GNAI2 – Guanine nucleotide-binding protein G(i) subunit alpha-2 in Gallus gallus [P50147]

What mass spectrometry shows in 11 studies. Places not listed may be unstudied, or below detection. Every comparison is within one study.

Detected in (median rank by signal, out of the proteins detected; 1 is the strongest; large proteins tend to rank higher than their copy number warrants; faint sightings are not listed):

  brain; no. 200 of 6300 (1 study)
  midbrain; no. 310 of 5800 (1 study)
  DF-1 cells (Gallus gallus with Infectious bursal disease virus); no. 340 of 2900 (1 study)
  DF-1 cells; no. 400 of 2800 (1 study)
  liver; no. 610 of 5300 (1 study)
  chondrogenic micromass culture; no. 720 of 5900 (1 study)
  DT40 cells; no. 680 of 5100 (2 studies)
  bursa of Fabricius (Gallus gallus with Reticuloendotheliosis virus); no. 990 of 5600 (1 study)
  embryonic fibroblasts; no. 1500 of 2300 (1 study)

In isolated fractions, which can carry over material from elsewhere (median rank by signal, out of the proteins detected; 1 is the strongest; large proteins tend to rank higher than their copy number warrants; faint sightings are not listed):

  pectoralis major muscle, sarcoplasmic reticulum; no. 130 of 1700 (1 study)

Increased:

  chondrogenic micromass cultures from chicken embryonic limb bud chondroprogenitor cells; day 15 vs day 1 of chondrogenic culture: 1.5-fold (n=3)

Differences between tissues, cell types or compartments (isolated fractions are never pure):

  Gallus gallus embryo cells; migrasomes (collagen) vs cell body: 4-fold higher (n=3)